# SLC25A46 (Solute carrier family 25 member 46) in Macaca fascicularis

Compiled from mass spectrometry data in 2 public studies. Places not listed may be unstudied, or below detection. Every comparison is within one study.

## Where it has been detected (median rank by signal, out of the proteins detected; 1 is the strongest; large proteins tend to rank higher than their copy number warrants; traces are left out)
• cerebral cortex — no. 2600 of 5300 (1 study)
• spinal cord — no. 3200 of 5200 (1 study)

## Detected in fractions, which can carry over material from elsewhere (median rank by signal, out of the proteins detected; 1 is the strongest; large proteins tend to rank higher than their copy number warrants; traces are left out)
• cerebral cortex, synaptosomes — no. 2200 of 7900 (1 study)